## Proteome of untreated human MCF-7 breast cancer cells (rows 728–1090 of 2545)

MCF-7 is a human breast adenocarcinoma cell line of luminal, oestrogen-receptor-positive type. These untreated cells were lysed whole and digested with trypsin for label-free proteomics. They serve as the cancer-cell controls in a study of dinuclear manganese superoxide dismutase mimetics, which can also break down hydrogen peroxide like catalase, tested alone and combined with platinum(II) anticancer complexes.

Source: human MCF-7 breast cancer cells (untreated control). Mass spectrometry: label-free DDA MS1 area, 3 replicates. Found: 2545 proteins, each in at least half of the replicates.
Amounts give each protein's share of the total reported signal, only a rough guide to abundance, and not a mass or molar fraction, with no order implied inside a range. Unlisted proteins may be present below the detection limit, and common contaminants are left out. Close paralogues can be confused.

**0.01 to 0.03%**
• ABHD11 (sn-1-specific diacylglycerol lipase ABHD11)
• ACAA1 (3-ketoacyl-CoA thiolase, peroxisomal)
• ACO2 (Aconitate hydratase, mitochondrial)
• ACOT7 (Cytosolic acyl coenzyme A thioester hydrolase)
• ACP1 (Low molecular weight phosphotyrosine protein phosphatase)
• ACTR2 (Actin-related protein 2)
• ACTR3 (Actin-related protein 3)
• ADI1 (Acireductone dioxygenase)
• ADIRF (Adipogenesis regulatory factor)
• AFG3L2 (Mitochondrial inner membrane m-AAA protease component AFG3L2)
• AGK (Acylglycerol kinase, mitochondrial)
• AGPS (Alkyldihydroxyacetonephosphate synthase, peroxisomal)
• AGR2 (Anterior gradient protein 2 homolog)
• AIMP1 (Aminoacyl tRNA synthase complex-interacting multifunctional protein 1)
• AIMP2 (Aminoacyl tRNA synthase complex-interacting multifunctional protein 2)
• AK2 (Adenylate kinase 2, mitochondrial)
• AK3 (GTP:AMP phosphotransferase AK3, mitochondrial)
• ALDH18A1 (Delta-1-pyrroline-5-carboxylate synthase)
• ANXA4 (Annexin A4)
• APEX1 (DNA repair nuclease/redox regulator APEX1)
• ARHGAP1 (Rho GTPase-activating protein 1)
• ARMC10 (Armadillo repeat-containing protein 10)
• ARPC4 (Actin-related protein 2/3 complex subunit 4)
• ATAD3A (ATPase family AAA domain-containing protein 3A)
• ATP6V0A1 (V-type proton ATPase 116 kDa subunit a 1)
• ATP6V1G1 (V-type proton ATPase subunit G 1)
• BAG3 (BAG family molecular chaperone regulator 3)
• BCAS2 (Pre-mRNA-splicing factor SPF27)
• BCLAF1 (Bcl-2-associated transcription factor 1)
• BRIX1 (Ribosome biogenesis protein BRX1 homolog)
• BTF3L4 (Transcription factor BTF3 homolog 4)
• BZW2 (eIF5-mimic protein 1)
• CA12 (Carbonic anhydrase 12)
• CACYBP (Calcyclin-binding protein)
• CALD1 (Caldesmon)
• CAP1 (Adenylyl cyclase-associated protein 1)
• CAPG (Macrophage-capping protein)
• CAPN2 (Calpain-2 catalytic subunit)
• CAPRIN1 (Caprin-1)
• CAPZB (F-actin-capping protein subunit beta)
• CARHSP1 (Calcium-regulated heat-stable protein 1)
• CAVIN1 (Caveolae-associated protein 1)
• CBS (Cystathionine beta-synthase)
• CBX1 (Chromobox protein homolog 1)
• CCT7 (T-complex protein 1 subunit eta)
• CDC5L (Cell division cycle 5-like protein)
• CDV3 (Protein CDV3 homolog)
• CFL2 (Cofilin-2)
• CHCHD2 (Coiled-coil-helix-coiled-coil-helix domain-containing protein 2)
• CHMP4A (Charged multivesicular body protein 4a)
• CHMP5 (Charged multivesicular body protein 5)
• CLPB (Mitochondrial disaggregase)
• CLTB (Clathrin light chain B)
• CLTCL1 (Clathrin heavy chain 2)
• CNPY2 (Protein canopy homolog 2)
• COPA (Coatomer subunit alpha)
• COPB2 (Coatomer subunit beta')
• CPNE3 (Copine-3)
• CPSF6 (Cleavage and polyadenylation specificity factor subunit 6)
• CSDE1 (Cold shock domain-containing protein E1)
• CSNK2B (Casein kinase II subunit beta)
• CSTB (Cystatin-B)
• CTBP2 (C-terminal-binding protein 2)
• CTNNB1 (Catenin beta-1)
• CTTN (Src substrate cortactin)
• CYCS (Cytochrome c)
• CYP51A1 (Lanosterol 14-alpha demethylase)
• DCTN2 (Dynactin subunit 2)
• DCXR (L-xylulose reductase)
• DDX27 (Probable ATP-dependent RNA helicase DDX27)
• DDX39B (Spliceosome RNA helicase DDX39B)
• DDX3X (ATP-dependent RNA helicase DDX3X)
• DDX6 (Probable ATP-dependent RNA helicase DDX6)
• DECR1 (2,4-dienoyl-CoA reductase [(3E)-enoyl-CoA-producing], mitochondrial)
• DENR (Density-regulated protein)
• DHCR24 (Delta(24)-sterol reductase)
• DHRS7 (Dehydrogenase/reductase SDR family member 7)
• DHX38 (Pre-mRNA-splicing factor ATP-dependent RNA helicase PRP16)
• DNAJA1 (DnaJ homolog subfamily A member 1)
• DNAJA3 (DnaJ homolog subfamily A member 3, mitochondrial)
• DNAJB1 (DnaJ homolog subfamily B member 1)
• DNMT1 (DNA (cytosine-5)-methyltransferase 1)
• DNPH1 (5-hydroxymethyl-dUMP N-hydrolase)
• DPM1 (Dolichol-phosphate mannosyltransferase subunit 1)
• DPP3 (Dipeptidyl peptidase 3)
• DSG3 (Desmoglein-3)
• DYNC1H1 (Cytoplasmic dynein 1 heavy chain 1)
• EHD2 (EH domain-containing protein 2)
• EIF2A (Eukaryotic translation initiation factor 2A)
• EIF3A (Eukaryotic translation initiation factor 3 subunit A)
• EIF3C (Eukaryotic translation initiation factor 3 subunit C)
• EIF3I (Eukaryotic translation initiation factor 3 subunit I)
• EIF3L (Eukaryotic translation initiation factor 3 subunit L)
• EIF4E (Eukaryotic translation initiation factor 4E)
• EIF5 (Eukaryotic translation initiation factor 5)
• ELOC (Elongin-C)
• EMC1 (ER membrane protein complex subunit 1)
• EMC2 (ER membrane protein complex subunit 2)
• EMC4 (ER membrane protein complex subunit 4)
• EMC8 (ER membrane protein complex subunit 8)
• EMD (Emerin)
• ENOPH1 (Enolase-phosphatase E1)
• ERGIC1 (Endoplasmic reticulum-Golgi intermediate compartment protein 1)
• ESYT2 (Extended synaptotagmin-2)
• ETF1 (Eukaryotic peptide chain release factor subunit 1)
• EZR (Ezrin)
• F11R (Junctional adhesion molecule A)
• FAM120A (Constitutive coactivator of PPAR-gamma-like protein 1)
• FBXL19 (F-box/LRR-repeat protein 19)
• FDPS (Farnesyl pyrophosphate synthase)
• FH (Fumarate hydratase, mitochondrial)
• FKBP1A (Peptidyl-prolyl cis-trans isomerase FKBP1A)
• FKBP5 (Peptidyl-prolyl cis-trans isomerase FKBP5)
• FUBP3 (Far upstream element-binding protein 3)
• GAA (Lysosomal alpha-glucosidase)
• GAPVD1 (GTPase-activating protein and VPS9 domain-containing protein 1)
• GAR1 (H/ACA ribonucleoprotein complex subunit 1)
• GARS1 (Glycine--tRNA ligase)
• GART (Trifunctional purine biosynthetic protein adenosine-3)
• GGH (Gamma-glutamyl hydrolase)
• GLO1 (Lactoylglutathione lyase)
• GLRX5 (Glutaredoxin-related protein 5, mitochondrial)
• GMPS (GMP synthase [glutamine-hydrolyzing])
• GNAI2 (Guanine nucleotide-binding protein G(i) subunit alpha-2)
• GNAI3 (Guanine nucleotide-binding protein G(i) subunit alpha-3)
• GNB1 (Guanine nucleotide-binding protein G(I)/G(S)/G(T) subunit beta-1)
• GNL3 (Guanine nucleotide-binding protein-like 3)
• GNPNAT1 (Glucosamine 6-phosphate N-acetyltransferase)
• GORASP2 (Golgi reassembly-stacking protein 2)
• GRPEL1 (GrpE protein homolog 1, mitochondrial)
• GRSF1 (G-rich sequence factor 1)
• GSTK1 (Glutathione S-transferase kappa 1)
• GSTO1 (Glutathione S-transferase omega-1)
• GTF2F1 (General transcription factor IIF subunit 1)
• HADH (Hydroxyacyl-coenzyme A dehydrogenase, mitochondrial)
• HARS1 (Histidine--tRNA ligase, cytoplasmic)
• HDLBP (Vigilin)
• HNRNPDL (Heterogeneous nuclear ribonucleoprotein D-like)
• HNRNPUL1 (Heterogeneous nuclear ribonucleoprotein U-like protein 1)
• HSPA4 (Heat shock 70 kDa protein 4)
• HUWE1 (E3 ubiquitin-protein ligase HUWE1)
• INF2 (Inverted formin-2)
• ISOC1 (Isochorismatase domain-containing protein 1)
• ITGA2 (Integrin alpha-2)
• JPT2 (Jupiter microtubule associated homolog 2)
• KPNA2 (Importin subunit alpha-1)
• KRT7 (Keratin, type II cytoskeletal 7)
• KTN1 (Kinectin)
• LAMP1 (Lysosome-associated membrane glycoprotein 1)
• LARP1 (La-related protein 1)
• LARP7 (La-related protein 7)
• LIN7C (Protein lin-7 homolog C)
• LUC7L2 (Putative RNA-binding protein Luc7-like 2)
• M6PR (Cation-dependent mannose-6-phosphate receptor)
• MACROH2A2 (Core histone macro-H2A.2)
• MAOA (Amine oxidase [flavin-containing] A)
• MAPRE1 (Microtubule-associated protein RP/EB family member 1)
• MAVS (Mitochondrial antiviral-signaling protein)
• MBOAT7 (Membrane-bound acylglycerophosphatidylinositol O-acyltransferase MBOAT7)
• MCCC2 (Methylcrotonoyl-CoA carboxylase beta chain, mitochondrial)
• MCM3 (DNA replication licensing factor MCM3)
• MCM6 (DNA replication licensing factor MCM6)
• MESD (LRP chaperone MESD)
• MIX23 (Protein MIX23)
• MMGT1 (ER membrane protein complex subunit 5)
• MPHOSPH10 (U3 small nucleolar ribonucleoprotein protein MPP10)
• MRPS17 (Small ribosomal subunit protein uS17m)
• MRTO4 (mRNA turnover protein 4 homolog)
• MSN (Moesin)
• MTA1 (Metastasis-associated protein MTA1)
• MTX1 (Metaxin-1)
• MVD (Diphosphomevalonate decarboxylase)
• MYO6 (Unconventional myosin-VI)
• NAGK (N-acetyl-D-glucosamine kinase)
• NANS (N-acetylneuraminate-9-phosphate synthase)
• NARS1 (Asparagine--tRNA ligase, cytoplasmic)
• NASP (Nuclear autoantigenic sperm protein)
• NAXE (NAD(P)H-hydrate epimerase)
• NDUFA10 (NADH dehydrogenase [ubiquinone] 1 alpha subcomplex subunit 10, mitochondrial)
• NDUFA12 (NADH dehydrogenase [ubiquinone] 1 alpha subcomplex subunit 12)
• NDUFA2 (NADH dehydrogenase [ubiquinone] 1 alpha subcomplex subunit 2)
• NDUFB11 (NADH dehydrogenase [ubiquinone] 1 beta subcomplex subunit 11, mitochondrial)
• NDUFB6 (NADH dehydrogenase [ubiquinone] 1 beta subcomplex subunit 6)
• NIBAN2 (Protein Niban 2)
• NIFK (MKI67 FHA domain-interacting nucleolar phosphoprotein)
• NIP7 (60S ribosome subunit biogenesis protein NIP7 homolog)
• NNT (NAD(P) transhydrogenase, mitochondrial)
• NOC2L (Nucleolar complex protein 2 homolog)
• NOL3 (Nucleolar protein 3)
• NOLC1 (Nucleolar and coiled-body phosphoprotein 1)
• NOP14 (Nucleolar protein 14)
• NPEPPS (Puromycin-sensitive aminopeptidase)
• NPM3 (Nucleoplasmin-3)
• NQO1 (NAD(P)H dehydrogenase [quinone] 1)
• NSDHL (Sterol-4-alpha-carboxylate 3-dehydrogenase, decarboxylating)
• NSF (Vesicle-fusing ATPase)
• NUCB1 (Nucleobindin-1)
• NUCB2 (Nucleobindin-2)
• NUDT21 (Cleavage and polyadenylation specificity factor subunit 5)
• NUMA1 (Nuclear mitotic apparatus protein 1)
• NUP155 (Nuclear pore complex protein Nup155)
• NUP214 (Nuclear pore complex protein Nup214)
• OLA1 (Obg-like ATPase 1)
• OPA1 (Dynamin-like GTPase OPA1, mitochondrial)
• OTUB1 (Ubiquitin thioesterase OTUB1)
• P4HA1 (Prolyl 4-hydroxylase subunit alpha-1)
• PABPN1 (Polyadenylate-binding protein 2)
• PACSIN3 (Protein kinase C and casein kinase substrate in neurons protein 3)
• PAFAH1B3 (Platelet-activating factor acetylhydrolase IB subunit alpha1)
• PAK2 (Serine/threonine-protein kinase PAK 2)
• PAM16 (Mitochondrial import inner membrane translocase subunit TIM16)
• PDCD11 (Protein RRP5 homolog)
• PDE12 (2',5'-phosphodiesterase 12)
• PFDN2 (Prefoldin subunit 2)
• PFDN4 (Prefoldin subunit 4)
• PHF2 (Lysine-specific demethylase PHF2)
• PHF5A (PHD finger-like domain-containing protein 5A)
• PICALM (Phosphatidylinositol-binding clathrin assembly protein)
• PIP4K2C (Phosphatidylinositol 5-phosphate 4-kinase type-2 gamma)
• PITRM1 (Presequence protease, mitochondrial)
• PLCB3 (1-phosphatidylinositol 4,5-bisphosphate phosphodiesterase beta-3)
• PLD3 (5'-3' exonuclease PLD3)
• PLIN3 (Perilipin-3)
• PLOD3 (Multifunctional procollagen lysine hydroxylase and glycosyltransferase LH3)
• PLP2 (Proteolipid protein 2)
• POTEJ (POTE ankyrin domain family member J)
• PPAN (Suppressor of SWI4 1 homolog)
• PPM1G (Protein phosphatase 1G)
• PPP1R14B (Protein phosphatase 1 regulatory subunit 14B)
• PPT1 (Palmitoyl-protein thioesterase 1)
• PRPF4 (U4/U6 small nuclear ribonucleoprotein Prp4)
• PRPF40A (Pre-mRNA-processing factor 40 homolog A)
• PRPF6 (Pre-mRNA-processing factor 6)
• PSAP (Prosaposin)
• PSMA3 (Proteasome subunit alpha type-3)
• PSMB1 (Proteasome subunit beta type-1)
• PSMB4 (Proteasome subunit beta type-4)
• PSMB5 (Proteasome subunit beta type-5)
• PSMB6 (Proteasome subunit beta type-6)
• PSMC3 (26S proteasome regulatory subunit 6A)
• PSMC4 (26S proteasome regulatory subunit 6B)
• PSMC5 (26S proteasome regulatory subunit 8)
• PSMD11 (26S proteasome non-ATPase regulatory subunit 11)
• PSMD14 (26S proteasome non-ATPase regulatory subunit 14)
• PSMD5 (26S proteasome non-ATPase regulatory subunit 5)
• PSMD6 (26S proteasome non-ATPase regulatory subunit 6)
• PSMD7 (26S proteasome non-ATPase regulatory subunit 7)
• PSPC1 (Paraspeckle component 1)
• PTPN11 (Tyrosine-protein phosphatase non-receptor type 11)
• QARS1 (Glutamine--tRNA ligase)
• QDPR (Dihydropteridine reductase)
• RAB10 (Ras-related protein Rab-10)
• RAB14 (Ras-related protein Rab-14)
• RAB18 (Ras-related protein Rab-18)
• RAB1B (Ras-related protein Rab-1B)
• RAB5A (Ras-related protein Rab-5A)
• RAB5C (Ras-related protein Rab-5C)
• RARS1 (Arginine--tRNA ligase, cytoplasmic)
• RAVER1 (Ribonucleoprotein PTB-binding 1)
• RBM14 (RNA-binding protein 14)
• RBM25 (RNA-binding protein 25)
• RBM4 (RNA-binding protein 4)
• RCN2 (Reticulocalbin-2)
• RDH11 (Retinol dehydrogenase 11)
• RHOA (Transforming protein RhoA)
• RNF114 (E3 ubiquitin-protein ligase RNF114)
• RPA3 (Replication protein A 14 kDa subunit)
• RPF2 (Ribosome production factor 2 homolog)
• RPL26 (Large ribosomal subunit protein uL24)
• RPS27 (Small ribosomal subunit protein eS27)
• RPS6KB1 (Ribosomal protein S6 kinase beta-1)
• RRM1 (Ribonucleoside-diphosphate reductase large subunit)
• RRP1 (Ribosomal RNA processing protein 1 homolog A)
• RRS1 (Ribosome biogenesis regulatory protein homolog)
• RTN1 (Reticulon-1)
• RTRAF (RNA transcription, translation and transport factor protein)
• RUVBL2 (RuvB-like 2)
• S100A16 (Protein S100-A16)
• SAMM50 (Sorting and assembly machinery component 50 homolog)
• SAP18 (Histone deacetylase complex subunit SAP18)
• SARNP (SAP domain-containing ribonucleoprotein)
• SCFD1 (Sec1 family domain-containing protein 1)
• SCOC (Short coiled-coil protein)
• SCRIB (Protein scribble homolog)
• SCRN1 (Secernin-1)
• SDHB (Succinate dehydrogenase [ubiquinone] iron-sulfur subunit, mitochondrial)
• SEC13 (Protein SEC13 homolog)
• SEC16A (Protein transport protein Sec16A)
• SEC61B (Protein transport protein Sec61 subunit beta)
• SEC62 (Translocation protein SEC62)
• SEL1L (Protein sel-1 homolog 1)
• SEPTIN2 (Septin-2)
• SEPTIN7 (Septin-7)
• SEPTIN9 (Septin-9)
• SF1 (Splicing factor 1)
• SF3B2 (Splicing factor 3B subunit 2)
• SF3B5 (Splicing factor 3B subunit 5)
• SFXN3 (Sideroflexin-3)
• SGPL1 (Sphingosine-1-phosphate lyase 1)
• SH3BGRL3 (SH3 domain-binding glutamic acid-rich-like protein 3)
• SKP1 (S-phase kinase-associated protein 1)
• SLC27A4 (Long-chain fatty acid transport protein 4)
• SMC1A (Structural maintenance of chromosomes protein 1A)
• SMC2 (Structural maintenance of chromosomes protein 2)
• SND1 (Staphylococcal nuclease domain-containing protein 1)
• SNRPA1 (U2 small nuclear ribonucleoprotein A')
• SNRPC (U1 small nuclear ribonucleoprotein C)
• SNRPE (Small nuclear ribonucleoprotein E)
• SNRPGP15 (Putative small nuclear ribonucleoprotein G-like protein 15)
• SON (Protein SON)
• SPCS3 (Signal peptidase complex subunit 3)
• SPTAN1 (Spectrin alpha chain, non-erythrocytic 1)
• SPTLC1 (Serine palmitoyltransferase 1)
• SQLE (Squalene monooxygenase)
• SRI (Sorcin)
• STARD10 (START domain-containing protein 10)
• STX16 (Syntaxin-16)
• SUCLG1 (Succinate--CoA ligase [ADP/GDP-forming] subunit alpha, mitochondrial)
• SURF6 (Surfeit locus protein 6)
• TARDBP (TAR DNA-binding protein 43)
• TARS1 (Threonine--tRNA ligase 1, cytoplasmic)
• TCP1 (T-complex protein 1 subunit alpha)
• TERF2IP (Telomeric repeat-binding factor 2-interacting protein 1)
• TIMM13 (Mitochondrial import inner membrane translocase subunit Tim13)
• TIMM50 (Mitochondrial import inner membrane translocase subunit TIM50)
• TM9SF2 (Transmembrane 9 superfamily member 2)
• TM9SF3 (Transmembrane 9 superfamily member 3)
• TM9SF4 (Transmembrane 9 superfamily member 4)
• TMCO1 (Calcium load-activated calcium channel)
• TMED2 (Transmembrane emp24 domain-containing protein 2)
• TMEM165 (Putative divalent cation/proton antiporter TMEM165)
• TOMM6 (Mitochondrial import receptor subunit TOM6 homolog)
• TPD52L2 (Tumor protein D54)
• TPP1 (Tripeptidyl-peptidase 1)
• TPT1 (Translationally-controlled tumor protein)
• TRIM29 (Tripartite motif-containing protein 29)
• TRIM33 (E3 ubiquitin-protein ligase TRIM33)
• TRIP6 (Thyroid receptor-interacting protein 6)
• TRMT112 (Multifunctional methyltransferase subunit TRM112-like protein)
• TSFM (Elongation factor Ts, mitochondrial)
• TTLL12 (Tubulin--tyrosine ligase-like protein 12)
• TUBB3 (Tubulin beta-3 chain)
• TXNDC12 (Thioredoxin domain-containing protein 12)
• TXNL1 (Thioredoxin-like protein 1)
• UBE2I (SUMO-conjugating enzyme UBC9)
• UBE2M (NEDD8-conjugating enzyme Ubc12)
• UBE2N (Ubiquitin-conjugating enzyme E2 N)
• UBTF (Nucleolar transcription factor 1)
• UGDH (UDP-glucose 6-dehydrogenase)
• UPF1 (Regulator of nonsense transcripts 1)
• USP5 (Ubiquitin carboxyl-terminal hydrolase 5)
• USP7 (Ubiquitin carboxyl-terminal hydrolase 7)
• UTP18 (U3 small nucleolar RNA-associated protein 18 homolog)
• VCL (Vinculin)
• VTA1 (Vacuolar protein sorting-associated protein VTA1 homolog)
• WARS1 (Tryptophan--tRNA ligase, cytoplasmic)
• WDR1 (WD repeat-containing protein 1)
• WDR12 (Ribosome biogenesis protein WDR12)
• WDR36 (WD repeat-containing protein 36)
• WDR43 (WD repeat-containing protein 43)
• XRN2 (5'-3' exoribonuclease 2)
• YARS1 (Tyrosine--tRNA ligase, cytoplasmic)
• YME1L1 (ATP-dependent zinc metalloprotease YME1L1)